ADH1A – Alcohol dehydrogenase 1A, Homo sapiens

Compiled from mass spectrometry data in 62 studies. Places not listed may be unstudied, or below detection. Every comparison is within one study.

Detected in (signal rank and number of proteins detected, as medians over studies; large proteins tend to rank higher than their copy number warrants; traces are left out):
primary hepatocytes  #19 of 4900 (3 studies)
liver  #91 of 4700 (21 studies, middle half 39 to 170)
metastatic pancreatic ductal adenocarcinoma tumor  #140 of 7000 (1 study)
urinary bladder  #120 of 4600 (1 study)
liver perfusate  #24 of 170 (1 study)
hepatocyte spheroids  #120 of 3200 (3 studies, 58 to 200)
hepatocytes  #140 of 3500 (7 studies, 34 to 210)
appendix  #130 of 2000 (1 study)
anus  #140 of 2600 (1 study)
bile  #130 of 2000 (2 studies, 78 to 180)
tonsil  #190 of 2200 (1 study)
myocardium  #320 of 6000 (1 study)
mitral valve  #250 of 3000 (1 study)
ovary  #230 of 2300 (1 study)
seminal vesicle  #260 of 1800 (1 study)
blood  #170 of 710 (1 study)
thrombus  #360 of 2300 (1 study)
adrenal gland  #600 of 6300 (3 studies, 59 to 3100)
liver metastasis  #1000 of 7000 (1 study)
duodenum  #480 of 1500 (1 study)
liver microtissues  #540 of 1300 (1 study)
spleen  #1100 of 3200 (1 study)
liver spheroids  #1300 of 3600 (2 studies, 320 to 2300)
colon  #1600 of 4400 (3 studies, 110 to 3000)
thyroid  #1000 of 1900 (1 study)
pancreas  #1500 of 4100 (2 studies, 790 to 2300)
visceral adipose tissue  #1400 of 2500 (1 study)
bile duct  #1500 of 2800 (2 studies, 120 to 3000)
semen  #1300 of 1800 (1 study)
melanoma  #4300 of 7300 (1 study)

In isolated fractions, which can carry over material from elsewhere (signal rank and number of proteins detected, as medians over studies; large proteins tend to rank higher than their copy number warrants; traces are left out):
liver, RIPA-soluble fraction  #5 of 2200 (1 study)
liver, RIPA-insoluble fraction  #9 of 1600 (1 study)
primary hepatocytes, culture medium  #12 of 870 (1 study)
liver, S9 fraction  #71 of 850 (1 study)
liver, mitochondria  #88 of 520 (1 study)
liver, low-speed pellet  #300 of 3600 (1 study)
liver, microsomes  #360 of 3800 (1 study)
lung, extracellular vesicles  #360 of 1800 (1 study)

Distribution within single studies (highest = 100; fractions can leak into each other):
hepatocytes 100, Kupffer cells 3

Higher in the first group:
fresh-frozen tumour tissue from patients with liver or bile duct cancers | hepatocellular carcinoma vs intrahepatic cholangiocarcinoma on normal liver | 6.3× (n=6)

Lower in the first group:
adrenal gland tissue from children | adrenocortical tumour vs normal adrenal tissue | 3.6× (n=32)
extracellular vesicles isolated from human amniotic fluid | term vs second trimester gestation | 4.3× (n=6)
serum of patients undergoing elective major surgery | first postoperative day vs before surgery | 2.1× (n=20)
extracellular vesicles isolated from the interstitium of human colon tissue | colon tumour vs non-tumour mucosa | 4.7× (n=10)
3D spheroids of primary human hepatocytes | serum-free substitute vs fetal bovine serum at seeding, 1 week culture | 1.5× (n=4)
3D spheroids of primary human hepatocytes | serum-free substitute vs fetal bovine serum at seeding, 3 weeks culture | 1.5× (n=4)
liver tissue from patients with hepatocellular carcinoma | hepatocellular carcinoma tumor vs adjacent non-tumor tissue | 7× (n=124)
liver tissue of hepatocellular carcinoma patients | hepatocellular carcinoma tumor vs matched adjacent non-tumor tissue | 12× (n=8)
formalin-fixed paraffin-embedded liver tissue from patients with hepatocellular carcinoma | lymphocyte-rich hepatocellular carcinoma vs adjacent normal tissue | 3.1× (n=13)
immune cell-depleted cell pellets (tumor, hepatocyte and stromal cells) from liver tissue of patients with hepatocellular carcinoma | hepatocellular carcinoma tumor vs adjacent non-tumorous liver | 5.1× (n=29)
RIPA-soluble protein fraction of human liver tissue | severe alcohol-related hepatitis vs healthy liver | 12× (n=11)
RIPA-soluble protein fraction of human liver tissue | alcohol-related cirrhosis vs healthy liver | 3× (n=11)
RIPA-soluble protein fraction of human liver tissue | severe alcohol-related hepatitis vs alcohol-related cirrhosis | 3.7× (n=12)
RIPA-insoluble protein fraction of human liver tissue | severe alcohol-related hepatitis vs healthy liver | 5.7× (n=11)
RIPA-insoluble protein fraction of human liver tissue | severe alcohol-related hepatitis vs alcohol-related cirrhosis | 2.4× (n=11)

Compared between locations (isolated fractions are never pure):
Homo sapiens | hepatic stellate cells vs hepatocytes | quantified only in Hepatocytes (n=3)
Homo sapiens | liver sinusoidal endothelial cells vs hepatocytes | quantified only in Hepatocytes (n=3)